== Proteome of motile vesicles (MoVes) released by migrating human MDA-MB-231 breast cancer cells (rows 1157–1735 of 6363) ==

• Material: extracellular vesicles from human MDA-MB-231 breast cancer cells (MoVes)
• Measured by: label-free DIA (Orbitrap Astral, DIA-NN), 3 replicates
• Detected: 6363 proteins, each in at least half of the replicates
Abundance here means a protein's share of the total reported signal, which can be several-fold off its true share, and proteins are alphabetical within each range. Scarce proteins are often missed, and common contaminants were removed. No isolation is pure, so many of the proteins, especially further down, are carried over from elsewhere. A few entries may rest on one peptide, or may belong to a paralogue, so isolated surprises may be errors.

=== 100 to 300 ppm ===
ABCC4; ACAD8; ACOT7; ACOX1; ACSL3; ADAM17; ADH5; AIDA; AKR7A2; ANXA7; APOE; ARHGDIA; ARL2; ARL6IP5; ATAD1; ATL3; ATP5MJ; ATRAID; BPNT2; BTN2A1; C3; CAND1; CCDC51; CCN1; CDK1; CEPT1; CHID1; CHMP5; CHP1.
CIT; CKAP5; CKLF; CLPP; CMTM6; COA7; COL12A1; CST3; CTNNA1; CTNNB1; DDT; DDX3X; DDX6; DEGS1; DNAJA1; DPYSL2; DYNLRB1; ECSIT; EFHD2; EHD4; EIF2S1; ELMOD2; EMC3; ENDOD1; ETF1; FERMT2; FXN; FZD2; GALNT1.
GCDH; GLOD4; GNG12; GOT1; GPX1; GRHPR; HNRNPA2B1; HNRNPK; IL6ST; JTB; KIRREL1; L2HGDH; LAPTM5; LARS1; LIMS1; LRRC8E; MAD2L1; MAP1LC3B2; MAPK14; MAPRE1; MCTS1; MESD; MRM1; MRPS26; MRPS6; MT-ND5; NAP1L4; NAXE; NDUFA6.
NUDT5; NUP93; OSTF1; PA2G4; PACSIN2; PCYOX1L; PDLIM5; PHYHIP; PI4K2A; PLIN3; POFUT1; POGLUT3; PRKCA; PSAT1; PSMB1; PSMB6; PSMB7; PSMD3; PTTG1IP; PYGB; QPCTL; RAB18; RALA; REEP5; RNPEP; RPL11; RPS20; RPS23; SARS2.
SCP2; SEPTIN7; SLC20A1; SLC30A7; SLC30A9; SLC35B1; SLC37A4; SLC39A1; SMAGP; SPINT2; SRXN1; STX4; STXBP3; TAF6; TIMM8A; TMEM104; TMEM63B; TMTC3; TNPO1; TSG101; TSPAN6; TUBB1; UBE2M; UPF1; USP14; VANGL1; VPS35; VPS4A; YIPF5.

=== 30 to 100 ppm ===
AARS1; AASS; ABCA1; ABCE1; ABCF1; ABHD12; ABR; ACSL5; ACTR1A; ADPRS; AGAP3; AHSA1; AIMP2; ALDH3A2; ALDH3B1; ALDH4A1; ALDH8A1; ALDOC.
ALG9; ANP32A; ANXA4; AP1G1; AP1M1; AP2A2; APEH; APP; APRT; ARHGAP1; ARHGAP18; ARHGDIB; ARHGEF1; ARHGEF2; ARL6IP1; ASAH1; ATIC; ATP1A2.
ATP6V0A2; ATP6V1A; ATPAF1; ATXN10; B4GALT1; B4GAT1; BACE2; BAG2; BANF1; BOLA3; BRI3BP; BUB3; BZW1; C2CD2; C8orf82; CALB2; CAP2; CAPN1.
CAPZA2; CARS1; CAVIN3; CCDC90B; CD274; CD276; CD320; CD83; CDC37; CDS2; CEMIP2; CHIC2; CHMP1A; CHRDL2; CLCC1; CMPK1; CNDP2; CNPY3.
COA1; COA6; COASY; COPG1; COPS4; COPZ1; COQ10B; COTL1; COX7A2L; CPT2; CSF2RA; CSNK2B; CTNND1; CTSB; CTSZ; CUL1; CUL2; CYFIP1.
CYP20A1; CYP27A1; DAGLB; DCBLD2; DCTN1; DCUN1D3; DDB1; DDX39B; DDX54; DGAT1; DGLUCY; DKK1; DMAC2; DMAC2L; DNAJC13; DNM2; DNPEP; DPAGT1.
DPP3; DST; DYNC1LI1; ECHDC1; EFR3A; EI24; EIF2S3; EIF3A; EIF3D; EIF3H; EIF3L; EIF5B; ELAC2; ELOB; EMC8; ENPP4; EPB41L2; EPDR1.
EPS15; ERAL1; ERMP1; ESYT1; EXT2; FABP5; FADS2; FAHD1; FAHD2A; FARP1; FARSB; FASTKD5; FAT4; FBP2; FDFT1; FDX2; FECH; FEN1.
FITM2; FMC1; FN1; FOXRED1; FSCN1; GCN1; GFPT1; GGCX; GLIPR1; GLMP; GNAO1; GNPAT; GNPDA1; GNS; GOLIM4; GPN3; GPR107; GPR89A.
GRK6; GSS; GSTM3; H3C15; HACD2; HARS2; HDHD3; HEBP1; HFE; HGSNAT; HLA-H; HNRNPA1; HNRNPD; HNRNPU; HPRT1; HSDL1; HSP90AA4P; HSPG2.
HTATIP2; IBA57; IPO4; IQGAP3; ISOC2; ITGA1; ITGB1BP1; ITM2C; KATNB1; KDSR; KIF14; KIF3A; KIF4A; KNTC1; KPNA3; KPNA6; KRT19; KRTCAP2.
L1CAM; LAMC1; LANCL1; LCLAT1; LETMD1; LMAN2L; LMNA; LPCAT3; LRPAP1; LRRC8C; LTA4H; MACF1; MAP2K2; MAP4K4; MARS1; MAT2A; ME3; MET.
MFF; MFSD1; MICU1; MIPEP; MPST; MRPL52; MRPS10; MRPS11; MRPS12; MRPS25; MRPS30; MRPS31; MRPS9; MSMO1; MT-ND3; MTFP1; MTG1; MUL1.
MYH10; NARS1; NAT14; NCAPD2; NCBP2AS2; NCKAP1; NDRG1; NDRG3; NDUFA12; NDUFA3; NDUFAB1; NDUFB6; NDUFS4; NDUFS5; NEDD4L; NIBAN1; NIT2; NPC2.
NRP1; NSF; NUCB2; NUDC; NUP210; OS9; OVCA2; OXSM; OXSR1; P4HA2; PABPC4; PANX1; PARD3; PARL; PARVA; PCNA; PFDN2; PGM1.
PGM2; PIP4P2; PLAU; PLBD2; PLCB3; PLGRKT; PLPP3; PLXNA1; PNP; PNPLA8; POMGNT2; PPAT; PPP2R5D; PPP6R3; PRMT1; PSEN1; PSMB9; PSMC4.
PSMC5; PSMD1; PSMD12; PSMD5; PSMD7; PSME2; PSME3; PSMF1; PTCD1; PTGES3; PTPA; PTPRA; PTPRF; PTPRM; PXMP2; PYCR1; QARS1; QDPR.
RAB22A; RAB32; RAB34; RAB3GAP1; RAB5IF; RAB8A; RAB8B; RAP1B; RCC1L; RCE1; RDH13; RETREG3; RFT1; RIC8A; RILPL1; RMND1; RPL13; RPL23.
RPL3; RPL5; RPL9; RPS11; RPS17; RPS5; RRM2; RTN3; SCAMP2; SCO1; SCRIB; SDC1; SEC11C; SEC22B; SEC23IP; SEPTIN9; SERPINB1; SERPINB9.
SF3B1; SGPP1; SH3BGRL3; SIGMAR1; SKP1; SLC12A4; SLC1A4; SLC25A19; SLC25A25; SLC25A44; SLC27A4; SLC30A5; SLC33A1; SLC35F2; SLC37A2; SLC6A11; SLC9A6; SLK.
SMARCC1; SMC4; SMG1; SND1; SNX3; SOAT1; SOD1; SORCS2; SPG7; SPPL2B; SPRYD4; SPRYD7; SPTLC2; SRPRA; STAM; STARD3NL; STK10; STX7.
SUMF2; SUMO3; TACO1; TAMM41; TCIRG1; TFB1M; TFB2M; TFG; THNSL1; TIMM8B; TJP2; TK2; TKT; TMEM106B; TMEM147; TMEM161A; TMEM192; TMEM223.
TMEM248; TMEM258; TMEM41B; TMEM59; TMEM87B; TNFRSF10A; TNFRSF12A; TOR1AIP2; TOR1B; TOR3A; TPD52L2; TRIM16; TRIO; TTC13; TTC19; TXNDC17; TXNIP; TXNL1.
U2AF1; UBE2I; UBE2K; UBE2L3; UBTD1; UGCG; ULBP2; UMPS; USP9X; VAPA; VARS1; VBP1; VMA21; VMP1; WARS1; WDR77; WFS1; WLS.
XXYLT1; YARS1.